LOC111772162, RRM domain-containing protein in Equus caballus [A0A3Q2GTQ1]

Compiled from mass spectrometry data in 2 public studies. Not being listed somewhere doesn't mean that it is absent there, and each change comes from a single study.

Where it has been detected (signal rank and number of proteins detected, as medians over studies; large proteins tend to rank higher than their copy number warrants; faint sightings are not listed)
  superficial digital flexor tendon	no. 1300 of 4600 (1 study)
  articular cartilage	no. 1100 of 3000 (1 study)
  common digital extensor tendon	no. 1300 of 3800 (1 study)
  deep digital flexor tendon	no. 1500 of 3900 (1 study)